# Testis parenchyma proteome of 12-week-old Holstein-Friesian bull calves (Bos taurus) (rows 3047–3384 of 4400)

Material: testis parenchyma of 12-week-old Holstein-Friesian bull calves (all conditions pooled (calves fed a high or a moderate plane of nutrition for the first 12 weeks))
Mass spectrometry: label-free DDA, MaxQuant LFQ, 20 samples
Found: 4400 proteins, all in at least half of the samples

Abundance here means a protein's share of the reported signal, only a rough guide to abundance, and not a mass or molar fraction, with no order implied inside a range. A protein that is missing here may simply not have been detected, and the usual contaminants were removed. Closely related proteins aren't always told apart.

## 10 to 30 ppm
Ashwin (A2VDP0); AP2-associated protein kinase 1 (AAK1); 4-aminobutyrate aminotransferase, mitochondrial (ABAT); ATP-binding cassette, sub-family D (ALD), member 1 (ABCD1); Active breakpoint cluster region-related protein (ABR); Isobutyryl-CoA dehydrogenase, mitochondrial (ACAD8); Uncharacterized protein (ACAD9); Acyl-CoA synthetase long-chain family member 1 (ACSL1); Uncharacterized protein (ADH6); Uncharacterized protein (AGL); Adenosylhomocysteinase 3 (AHCYL2); Uncharacterized protein (AIM1); Uncharacterized protein (AKAP8); Uncharacterized protein (AKAP8L); Uncharacterized protein (AKT2); Uncharacterized protein (AKT3); Aldehyde dehydrogenase family 16 member A1 (ALDH16A1); Delta-1-pyrroline-5-carboxylate dehydrogenase, mitochondrial (ALDH4A1); AMPH protein (AMPH); Alpha-amylase (AMY2B); Uncharacterized protein (ANKHD1); Uncharacterized protein (ANKS1A); Serum amyloid P-component (APCS); single-stranded DNA cytosine deaminase (APOBEC3Z2); Arfaptin-2 (ARFIP2); Uncharacterized protein (ARHGAP31); ADP-ribosylation factor-like protein 2-binding protein (ARL2BP); Armadillo repeat-containing protein 1 (ARMC1); Uncharacterized protein (ARMCX3); ARSB protein (ARSB).
Asparagine synthetase [glutamine-hydrolyzing] (ASNS); Aspartoacylase (ASPA); Uncharacterized protein (ATF2); Uncharacterized protein (ATG16L1); Renin receptor (ATP6AP2); Uncharacterized protein (ATP7A); Uncharacterized protein (ATPAF1); Galactosylgalactosylxylosylprotein 3-beta-glucuronosyltransferase (B3GAT3); BAG family molecular chaperone regulator 2 (BAG2); BAG family molecular chaperone regulator 5 (BAG5); Uncharacterized protein (BAZ1B); B-cell CLL/lymphoma 10 (BCL10); Dehydrogenase/reductase SDR family member 6 (BDH2); BLOC-1-related complex subunit 6 (BORCS6); Uncharacterized protein (BRD8); Uncharacterized protein (BROX); Complement C1s subcomponent (C1S); Carbonic anhydrase 4 (CA4); CA8 protein (CA8); Caspase activity and apoptosis inhibitor 1 (CAAP1); Uncharacterized protein (CADM4); Calcium-binding and coiled-coil domain-containing protein 1 (CALCOCO1); Uncharacterized protein (CARMIL1); CASK protein (CASK); Carbonyl reductase 3 (CBR3); Uncharacterized protein (CC2D1B); Uncharacterized protein (CCDC134); CCDC43 protein (CCDC43); Uncharacterized protein (CCDC93); Monocyte differentiation antigen CD14 (CD14).
Uncharacterized protein (CDR2L); Ceramide transfer protein (CERT1); Cilia- and flagella-associated protein 36 (CFAP36); Chromogranin-A (CHGA); Charged multivesicular body protein 3 (CHMP3); Cytosolic iron-sulfur assembly component 2A (CIAO2A); Uncharacterized protein (CLMN); Putative lipid scramblase CLPTM1 (CLPTM1); Uncharacterized protein (CLPX); Uncharacterized protein (COG2); COMMD2 protein (COMMD2); COMM domain-containing protein 9 (COMMD9); Catechol O-methyltransferase (COMT); Ubiquinone biosynthesis O-methyltransferase, mitochondrial (COQ3); 2-methoxy-6-polyprenyl-1,4-benzoquinol methylase, mitochondrial (COQ5); CPN2 protein (CPN2); CREB binding protein (CREBBP); Mucoepidermoid carcinoma translocated 1 (CRTC1); C-terminal-binding protein 2 (CTBP2); Cathepsin F (CTSF); Uncharacterized protein (CUL1); CUL2 protein (CUL2); Spliceosome-associated protein CWC27 homolog (CWC27); Uncharacterized protein (CYB5D2); Globin F (CYGB); CYP27A1 protein (CYP27A1); Cytochrome P450, family 4, subfamily F, polypeptide 3 (CYP4F3); DCN1-like protein (DCUN1D1); RNA helicase (DDX58); Diacylglycerol kinase alpha (DGKA).
7-dehydrocholesterol reductase (DHCR7); Uncharacterized protein (DIS3); DnaJ homolog subfamily C member 11 (DNAJC11); DnaJ homolog subfamily C member 17 (DNAJC17); Deoxyribonuclease-2-alpha (DNASE2); Uncharacterized protein (DOCK7); Dipeptidase 1 (DPEP1); Diphthine--ammonia ligase (DPH6); Uncharacterized protein (DVL2); Receptor-binding cancer antigen expressed on SiSo cells (EBAG9); Emopamil binding protein (Sterol isomerase) (EBP); Eukaryotic translation elongation factor 1 epsilon 1 (EEF1E1); Pikachurin (EGFLAM); Uncharacterized protein (EHBP1); Probable RNA-binding protein EIF1AD (EIF1AD); Translation initiation factor eIF2B subunit gamma (EIF2B3); Uncharacterized protein (EIF4ENIF1); Uncharacterized protein (ELMO1); ER membrane protein complex subunit 2 (EMC2); Endoplasmic reticulum membrane protein complex subunit 7 (EMC7); EML3 protein (EML3); Uncharacterized protein (EXOC2); Uncharacterized protein (EXOSC10); Uncharacterized protein (F6RG63); Fas (TNFRSF6) associated factor 1 (FAF1); Protein FAM107B (FAM107B); Uncharacterized protein (FAM122A); Protein FAM177A1 (FAM177A1); Fibrillin-1 (FBN1); Uncharacterized protein (FBN3).
Flotillin-1 (FLOT1); Uncharacterized protein (FOXO3); FTO protein (FTO); Uncharacterized protein (FYCO1); Polypeptide N-acetylgalactosaminyltransferase (GALNT2); GTPase-activating protein and VPS9 domain-containing protein 1 (GAPVD1); Growth arrest-specific 7 isoform (Gas7); Uncharacterized protein (GATA4); Glutamyl-tRNA(Gln) amidotransferase subunit C, mitochondrial (GATC); Glutaryl-CoA dehydrogenase, mitochondrial (GCDH); Uncharacterized protein (GEMIN2); Sulfhydryl oxidase (GFER); Uncharacterized protein (GGA1); Uncharacterized protein (GIT2); Glutamine synthetase (GLUL); Glucocorticoid modulatory element-binding protein 1 (GMEB1); Uncharacterized protein (GNA13); Guanine nucleotide-binding protein G(I)/G(S)/G(O) subunit gamma-7 (GNG7); Uncharacterized protein (GPKOW); Glutathione peroxidase 3 (GPX3); Glutamate-rich WD repeat-containing protein 1 (GRWD1); Uncharacterized protein (H6PD); Holocytochrome c-type synthase (HCCS); Haloacid dehalogenase-like hydrolase domain-containing protein 3 (HDHD3); Hepatic and glial cell adhesion molecule (HEPACAM); Uncharacterized protein (HERC4); Protein Hikeshi (HIKESHI); Uncharacterized protein (HIP1); 4-hydroxy-2-oxoglutarate aldolase, mitochondrial (HOGA1); Uncharacterized protein (IDUA).
Pro-interleukin-16 (IL16); Inosine-5'-monophosphate dehydrogenase 1 (IMPDH1); Inhibitor of growth protein 4 (ING4); Uncharacterized protein (IPO9); Inositol 1,4,5-trisphosphate-gated calcium channel ITPR2 (ITPR2); Kirre like nephrin family adhesion molecule 1 (KIRREL); KLRAQ1 protein (KLRAQ1); Lysine-rich nucleolar protein 1 (KNOP1); Uncharacterized protein (LAMA4); Uncharacterized protein (LARP4); Lipopolysaccharide-binding protein (LBP); Low-density lipoprotein receptor (LDLR); Galectin (LGALS3); DNA ligase (LIG3); Lethal(2) giant larvae protein homolog 1 (LLGL1); LOC508963 protein (LOC508963); Malignant T-cell-amplified sequence (LOC515358); Ig-like domain-containing protein (LOC524810); Bone marrow stromal antigen 2 (LOC618737); Uncharacterized protein (LRRC40); Uncharacterized protein (LTBP4); Uncharacterized protein (LXN); Uncharacterized protein (MAGT1); MAP2K2 protein (MAP2K2); Dual specificity mitogen-activated protein kinase kinase 6 (MAP2K6); Uncharacterized protein (MAP3K21); MAX protein (MAX); Enoyl-[acyl-carrier-protein] reductase, mitochondrial (MECR); Mediator of RNA polymerase II transcription subunit 21 (MED21); LIM and senescent cell antigen-like-containing domain protein (MGC142792).
MGC148449 protein (MGC148449); MMS19 nucleotide excision repair protein homolog (MMS19); Mannose-6-phosphate isomerase (MPI); Uncharacterized protein (MRC1); Large ribosomal subunit protein mL42 (MRPL42); Large ribosomal subunit protein mL50 (MRPL50); Small ribosomal subunit protein mS40 (MRPS18B); Small ribosomal subunit protein mS22 (MRPS22); Macrophage scavenger receptor types I and II (MSR1); Uncharacterized protein (NAA15); Uncharacterized protein (NAALAD2); N-acetyl-D-glucosamine kinase (NAGK); NCK adaptor protein 1 (NCK1); NCK2 protein (NCK2); NADH dehydrogenase [ubiquinone] 1 alpha subcomplex subunit 3 (NDUFA3); Acyl carrier protein, mitochondrial (NDUFAB1); NADH dehydrogenase [ubiquinone] iron-sulfur protein 7, mitochondrial (NDUFS7); Adaptin ear-binding coat-associated protein 2 (NECAP2); Uncharacterized protein (NEMF); Uncharacterized protein (NFKB1); Uncharacterized protein (NHS); MKI67 FHA domain-interacting nucleolar phosphoprotein (NIFK); Omega-amidase NIT2 (NIT2); N-myc-interactor (NMI); Nicotinamide/nicotinic acid mononucleotide adenylyltransferase 1 (NMNAT1); NAD(P)H dehydrogenase, quinone 2 (NQO2); Cancer-related nucleoside-triphosphatase homolog (NTPCR); Uncharacterized protein (NUDCD1); NudC domain containing 2 (NUDCD2); NudC domain containing 3 (NUDCD3).
Bis(5'-nucleosyl)-tetraphosphatase [asymmetrical] (NUDT2); Nudix (Nucleoside diphosphate linked moiety X)-type motif 4 (NUDT4); Uncharacterized protein (NUP133); NUP35 protein (NUP35); Nucleoporin 88kDa (NUP88); Uncharacterized protein (PAG1); Uncharacterized protein (PAK3); Uncharacterized protein (PALM2); Uncharacterized protein (PARD3); Poly(A)-specific ribonuclease PARN (PARN); Uncharacterized protein (PBX1); PCSK1N protein (PCSK1N); PDK3 protein (PDK3); Chronophin (PDXP); PGM2L1 protein (PGM2L1); PHF5A protein (PHF5A); Uncharacterized protein (PHIP); PJA2 protein (PJA2); Uncharacterized protein (PKN2); PLXDC1 protein (PLXDC1); Plexin domain containing 2 (PLXDC2); N-fatty-acyl-amino acid synthase/hydrolase PM20D1 (PM20D1); Phosphomevalonate kinase (PMVK); Protein O-glucosyltransferase 1 (POGLUT1); Uncharacterized protein (POLI); PPIG protein (PPIG); Uncharacterized protein (PPIL4); Protein phosphatase 1, regulatory (Inhibitor) subunit 13 like (PPP1R13L); Uncharacterized protein (PPP2R1B); Pre-mRNA-splicing factor 38A (PRPF38A).
U4/U6 small nuclear ribonucleoprotein Prp4 (PRPF4); Protein tyrosine phosphatase receptor type C-associated protein (PTPRCAP); Uncharacterized protein (PUM1); Queuosine 5'-phosphate N-glycosylase/hydrolase (QNG1); Transcriptional regulator QRICH1 (QRICH1); Uncharacterized protein (RAB12); Uncharacterized protein (RAB31); Uncharacterized protein (RAP2A); Uncharacterized protein (RASSF2); Uncharacterized protein (RAVER2); Uncharacterized protein (RBM12B); RBM45 protein (RBM45); Uncharacterized protein (RBSN); Uncharacterized protein (RECK); Regulator of G-protein signaling 10 (RGS10); Ribonuclease 4 (RNASE4); Ribonuclease H2 subunit B (RNASEH2B); E3 ubiquitin-protein ligase RNF113A (RNF113A); E3 ubiquitin-protein ligase RNF181 (RNF181); Ribosomal RNA processing 1 homolog (S. cerevisiae) (RRP1); Arginine/serine-rich coiled-coil protein 2 (RSRC2); Protein S100-A12 (S100A12); Thialysine N-epsilon-acetyltransferase (SAT2); Sec1 family domain containing 2 (SCFD2); N-terminal kinase-like protein (SCYL1); Protein transport protein Sec24A (SEC24A); Uncharacterized protein (SEC24B); Uncharacterized protein (SEMA7A); Corticosteroid-binding globulin (SERPINA6); Histone-lysine N-methyltransferase (SETD3).
Uncharacterized protein (SFSWAP); Sideroflexin-1 (SFXN1); SGPL1 protein (SGPL1); SH3 domain-binding protein 5-like (SH3BP5L); Uncharacterized protein (SH3PXD2B); SLAIN motif-containing protein 2 (SLAIN2); Uncharacterized protein (SMARCA1); SMYD family member 5 (SMYD5); Vacuolar-sorting protein SNF8 (SNF8); U5 small nuclear ribonucleoprotein 40 kDa protein (SNRNP40); Sorting nexin (SNX18); SPRY domain containing 4 (SPRYD4); Serine palmitoyltransferase 1 (SPTLC1); Signal recognition particle 9kDa (SRP9); SS18 protein (SS18); RNA polymerase II subunit A C-terminal domain phosphatase SSU72 (SSU72); STAM binding protein (STAMBP); Double-stranded RNA-binding protein Staufen homolog 2 (STAU2); Syntaxin-binding protein 1 (STXBP1); Uncharacterized protein (STXBP3); Uncharacterized protein (SUCO); Uncharacterized protein (SYF2); Uncharacterized protein (SYVN1); Transcriptional adapter 3 (TADA3); Transcription initiation factor TFIID subunit 10 (TAF10); Uncharacterized protein (TBC1D13); Uncharacterized protein (TBC1D17); Tubulin-specific chaperone C (TBCC); THO complex subunit 3 (THOC3); Thiamine-triphosphatase (THTPA).
Transmembrane emp24 domain-containing protein 5 (TMED5); Uncharacterized protein (TMED8); Transmembrane protein 70, mitochondrial (TMEM70); Transmembrane and ubiquitin-like domain-containing protein 2 (TMUB2); Uncharacterized protein (TNIK); Uncharacterized protein (TNRC6B); Uncharacterized protein (TNS2); TOX high mobility group box family member 4 (TOX4); Thiopurine S-methyltransferase (TPMT); Uncharacterized protein (TSC22D2); Uncharacterized protein (TSNAX); Uncharacterized protein (UAP1); UBAP1 protein (UBAP1); Ubiquitin-conjugating enzyme E2 G2 (UBE2G2); Ubiquitin-conjugating enzyme E2 K (UBE2K); Uncharacterized protein (UBE2Q1); UBX domain-containing protein 6 (UBXN6); UNC45A protein (UNC45A); Uncharacterized protein (UNK); Uncharacterized protein (UPF2); Ubiquinol-cytochrome c reductase complex assembly factor 4 (UQCC4); Ubiquitin carboxyl-terminal hydrolase 16 (USP16); Protein VAC14 homolog (VAC14); Vacuolar protein sorting 37 homolog A (S. cerevisiae) (VPS37A); Serine/threonine-protein kinase VRK1 (VRK1); Methyltransferase like 27 (WBSCR27); Uncharacterized protein (WDR37); Uncharacterized protein (WIPF2); Threonylcarbamoyl-AMP synthase (YRDC); Zinc finger CCCH-type with G patch domain-containing protein (ZGPAT).
Uncharacterized protein (ZNF24); Uncharacterized protein (ZNF280C); Uncharacterized protein (ZNF318); Zinc finger protein 330 (ZNF330); Uncharacterized protein (ZNF428); Zinc finger protein 512 (ZNF512); Uncharacterized protein (ZNF532); Centromere/kinetochore protein zw10 (ZW10).